## A0A0J9YYD9 (Tudor domain-containing protein) in Homo sapiens

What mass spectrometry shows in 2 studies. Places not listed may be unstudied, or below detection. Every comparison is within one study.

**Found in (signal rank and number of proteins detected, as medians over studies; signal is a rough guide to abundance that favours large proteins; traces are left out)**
CD4+ T cells  #1800 of 4200 (1 study)
MAST109 cells  #5900 of 8700 (1 study)
Mast97 cells  #5900 of 8700 (1 study)
SH-SY5Y cells  #5900 of 8700 (1 study)
KCNR cells  #6100 of 8700 (1 study)